Title: Anoxia versus 20% oxygen in cultured human bone marrow mesenchymal stem cells

Human bone marrow mesenchymal stem cells were kept in culture either without oxygen or at standard 20% oxygen, and their whole-cell proteomes were compared by label-free mass spectrometry. The study examines how somatic stem cells keep surviving and dividing without oxygen. Oxygen lack stabilises hypoxia-inducible factors that drive glycolytic and iron-handling genes.

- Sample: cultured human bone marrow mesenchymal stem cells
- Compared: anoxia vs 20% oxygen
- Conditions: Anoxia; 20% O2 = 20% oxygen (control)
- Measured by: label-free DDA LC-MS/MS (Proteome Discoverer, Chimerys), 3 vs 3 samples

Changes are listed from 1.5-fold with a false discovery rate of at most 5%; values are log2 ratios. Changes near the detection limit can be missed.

Of 3819 proteins compared, 24 were higher and 5 lower in “Anoxia” than in “20% O2”.

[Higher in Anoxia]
- CBL (E3 ubiquitin-protein ligase CBL) [P22681]; +2.8, 3/3 agree
- AK4 (Adenylate kinase 4, mitochondrial) [P27144]; +2.5, 3/3 agree
- NDRG1 (Protein NDRG1) [Q92597]; +2.3, 3/3 agree
- PGK1 (Phosphoglycerate kinase 1) [P00558]; +2.0, 3/3 agree
- FTL (Ferritin light chain) [P02792]; +2.0, 3/3 agree
- ENO2 (Gamma-enolase) [P09104]; +1.9, 3/3 agree
- FTH1 (Ferritin heavy chain) [P02794]; +1.7, 3/3 agree
- DPYD (Dihydropyrimidine dehydrogenase [NADP(+)]) [Q12882]; +1.7, 3/3 agree
- GBE1 (1,4-alpha-glucan-branching enzyme) [Q04446]; +1.3, 3/3 agree
- PGAM1 (Phosphoglycerate mutase 1) [P18669]; +1.3, 3/3 agree
- S100A10 (Protein S100-A10) [P60903]; +1.2, 3/3 agree
- FOCAD (Focadhesin) [Q5VW36]; +1.2, 3/3 agree
- LDHA (L-lactate dehydrogenase A chain) [P00338]; +1.2, 3/3 agree
- GPI (Glucose-6-phosphate isomerase) [P06744]; +1.2, 3/3 agree
- TPI1 (Triosephosphate isomerase) [P60174]; +1.1, 3/3 agree
- ACO1 (Cytoplasmic aconitate hydratase) [P21399]; +1.1, 3/3 agree
- ABCB6 (ATP-binding cassette sub-family B member 6) [Q9NP58]; +1.0, 3/3 agree
- MIF (Macrophage migration inhibitory factor) [P14174]; +1.0, 3/3 agree
- COPG2 (Coatomer subunit gamma-2) [Q9UBF2]; +1.0, 3/3 agree
- ENO1 (Alpha-enolase) [P06733]; +0.9, 3/3 agree
- TCAF1 (TRPM8 channel-associated factor 1) [Q9Y4C2]; +0.9, 3/3 agree
- ALDOA (Fructose-bisphosphate aldolase A) [P04075]; +0.9, 3/3 agree
- GAPDH (Glyceraldehyde-3-phosphate dehydrogenase) [P04406]; +0.9, 3/3 agree
- FAM3C (Protein FAM3C) [Q92520]; +0.8, 3/3 agree

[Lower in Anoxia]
- COL3A1 (Collagen alpha-1(III) chain) [P02461]; -3.0, 3/3 agree
- MRPS7 (Small ribosomal subunit protein uS7m) [Q9Y2R9]; -2.9, 2/2 agree
- CTHRC1 (Collagen triple helix repeat-containing protein 1) [Q96CG8]; -1.8, 3/3 agree
- COX6C (Cytochrome c oxidase subunit 6C) [P09669]; -1.6, 3/3 agree
- HSPD1 (60 kDa heat shock protein, mitochondrial) [P10809]; -0.9, 3/3 agree

Many proteins rising under anoxia are glycolytic enzymes (PGK1, ENO2, ENO1, GAPDH, TPI1, ALDOA, GPI, PGAM1, LDHA) and hypoxia targets such as NDRG1 and AK4, alongside both ferritin chains. Collagen III, CTHRC1 and mitochondrial proteins including COX6C and HSPD1 decrease.